Caenorhabditis elegans nprl-2 (Nitrogen Permease Regulator Like homolog) [W6RQZ3]

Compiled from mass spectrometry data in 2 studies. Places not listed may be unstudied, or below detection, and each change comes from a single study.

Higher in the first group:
* ufd-3 mutant vs wild type [whole Caenorhabditis elegans worms]: 1.9-fold (n=3)

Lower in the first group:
* cisplatin (300 ug/ml, 6 h) vs untreated [1-day-old adult Caenorhabditis elegans wild-type worms]: 3.5-fold (n=4)
* cisplatin (300 ug/ml, 6 h) vs untreated, in sek-1 mutants [1-day-old adult Caenorhabditis elegans sek-1 mutant worms]: 1.5-fold (n=4)